Title: Acyl-CoA dehydrogenase family member 9 (ACAD9), Sus scrofa

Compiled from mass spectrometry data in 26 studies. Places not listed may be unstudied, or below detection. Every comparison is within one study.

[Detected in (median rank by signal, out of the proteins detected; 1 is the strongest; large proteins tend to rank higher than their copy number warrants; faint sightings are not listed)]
anterior pituitary cells	no. 160 of 6400 (1 study)
heart	no. 360 of 1400 (1 study)
heart left ventricle	no. 510 of 2400 (2 studies, 360 to 660)
kidney	no. 650 of 3300 (1 study)
heart	no. 560 of 2400 (1 study)
liver	no. 750 of 3700 (2 studies, 660 to 840)
granulosa cells	no. 760 of 3700 (2 studies, 270 to 1200)
stomach pylorus	no. 720 of 3000 (1 study)
sperm	no. 620 of 1800 (1 study)
sperm	no. 620 of 1700 (1 study)
jejunum	no. 900 of 3500 (1 study)
caudate nucleus	no. 1100 of 5100 (1 study)
right ventricle	no. 1200 of 5000 (1 study)
left ventricle	no. 1300 of 5000 (1 study)
cecum	no. 1100 of 3500 (1 study)
pancreatic ductal organoids	no. 1700 of 8300 (1 study)
left atrium	no. 1300 of 5200 (1 study)
duodenum	no. 1100 of 3500 (1 study)
cerebral cortex	no. 1400 of 4600 (1 study)
right atrium	no. 1500 of 5200 (1 study)
glomerulus	no. 810 of 1400 (1 study)
pancreas	no. 1900 of 6500 (2 studies, 810 to 2900)
stomach fundus	no. 1100 of 2400 (1 study)
proximal colon	no. 1400 of 3500 (1 study)
vocal fold	no. 1000 of 1600 (1 study)
IPEC-J2 cells	no. 1200 of 2000 (1 study)
longissimus dorsi muscle	no. 2000 of 5100 (1 study)
IPEC-J2 cells (Sus scrofa with Salmonella enterica)	no. 1300 of 2100 (1 study)
lung	no. 2500 of 6100 (1 study)
skeletal muscle	no. 2000 of 3000 (1 study)
endometrium	no. 2600 of 5100 (1 study)
lung	no. 3100 of 4600 (1 study)